Title: EXOSC2 (Exosome component 2) in Gallus gallus

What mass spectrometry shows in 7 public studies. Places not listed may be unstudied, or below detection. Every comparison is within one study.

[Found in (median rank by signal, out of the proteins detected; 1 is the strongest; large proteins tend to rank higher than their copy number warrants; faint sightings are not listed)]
midbrain | rank 1300 of 5800 (1 study)
DT40 cells | rank 1500 of 5100 (2 studies, 1300 to 1700)
chondrogenic micromass culture | rank 2900 of 5900 (1 study)
liver | rank 3100 of 5300 (1 study)
bursa of Fabricius (Gallus gallus with Reticuloendotheliosis virus) | rank 3700 of 5600 (1 study)

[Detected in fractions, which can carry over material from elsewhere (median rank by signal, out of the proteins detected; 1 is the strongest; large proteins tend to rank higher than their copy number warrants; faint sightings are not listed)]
DT40 cells, chromatin | rank 1200 of 5700 (1 study)

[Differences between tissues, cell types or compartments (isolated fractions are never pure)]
Gallus gallus embryo cells | migrasomes (trypsin) vs cell body | 1.5x lower (n=2)